## Cricetulus griseus Got1 (Aspartate aminotransferase) [G3GZZ0]

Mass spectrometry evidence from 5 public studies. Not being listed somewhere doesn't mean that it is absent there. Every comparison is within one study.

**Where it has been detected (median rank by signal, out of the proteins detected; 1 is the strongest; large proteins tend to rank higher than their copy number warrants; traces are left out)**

CHO-K1 cells	rank 260 of 3700 (4 studies, 110 to 370)
CHO-K1GS cells	rank 1300 of 4700 (1 study)

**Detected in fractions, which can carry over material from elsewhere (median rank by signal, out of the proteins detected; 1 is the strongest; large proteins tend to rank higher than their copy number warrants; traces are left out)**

CHO cells, culture medium	rank 340 of 1400 (1 study)